## Mus musculus Slc6a20a (Sodium- and chloride-dependent transporter XTRP3A) [Q8VDB9]

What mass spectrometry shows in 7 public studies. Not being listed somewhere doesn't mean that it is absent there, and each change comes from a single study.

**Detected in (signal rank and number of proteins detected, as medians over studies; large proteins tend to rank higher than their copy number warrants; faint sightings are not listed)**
brain endothelial cells — #2300 of 7200 (1 study)
astrocytes — #3200 of 5500 (1 study)
kidney — #3400 of 5100 (3 studies, 2700 to 3400)
small intestine — #4700 of 6900 (1 study)

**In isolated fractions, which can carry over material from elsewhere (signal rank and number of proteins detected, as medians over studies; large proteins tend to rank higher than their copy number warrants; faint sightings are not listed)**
brain microvessels, microvascular fragments — #1500 of 9100 (1 study)

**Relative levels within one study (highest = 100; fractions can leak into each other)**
kidney 100, brain 14, liver 13

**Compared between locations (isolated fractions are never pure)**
kidney vs brain [Mus musculus]: 7.2-fold higher (n=2)